Bacillus subtilis Homoserine dehydrogenase (hom) [P19582]

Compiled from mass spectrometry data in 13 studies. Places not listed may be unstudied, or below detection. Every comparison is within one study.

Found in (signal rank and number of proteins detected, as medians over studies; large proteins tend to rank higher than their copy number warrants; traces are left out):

* pellicle biofilm: #81 of 2500 (1 study)
* spores: #300 of 1500 (2 studies, 140 to 460)
* spores and germinating cells: #320 of 1500 (1 study)
* cultured cells: #350 of 1600 (8 studies, middle half 170 to 520)

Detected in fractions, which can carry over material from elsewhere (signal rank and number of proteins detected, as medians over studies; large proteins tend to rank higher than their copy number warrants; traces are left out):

* cultured cells, cytosol: #110 of 1100 (1 study)

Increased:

* Bacillus subtilis PY79 wild-type cells; 3% ethanol (60 min) vs untreated: 1.7× (n=3)

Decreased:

* Bacillus subtilis 168 cells grown in LB; ymcA deletion vs wild type, late exponential phase: 3.1× (n=4)